Title: Drosophila melanogaster CG1161 Uncharacterized protein CG1161

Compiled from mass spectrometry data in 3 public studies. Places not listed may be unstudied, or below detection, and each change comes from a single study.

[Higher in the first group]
  whole third instar Drosophila melanogaster larvae; heterozygous atg2 mutation vs mtDNA mutator alone: 1.6x (n=4)
  whole third instar Drosophila melanogaster larvae; heterozygous dilp1 mutation vs mtDNA mutator alone: 1.5x (n=4)
  Drosophila S2R+ cells; Fl(2)d knockdown vs lacZ control knockdown: 1.6x (n=4)

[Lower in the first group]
  dissected guts of adult male Drosophila melanogaster; P. entomophila infection (16 h) vs uninfected: 1.6x (n=5)
  dissected guts of adult female Drosophila melanogaster; P. entomophila infection (16 h) vs uninfected: 3x (n=5)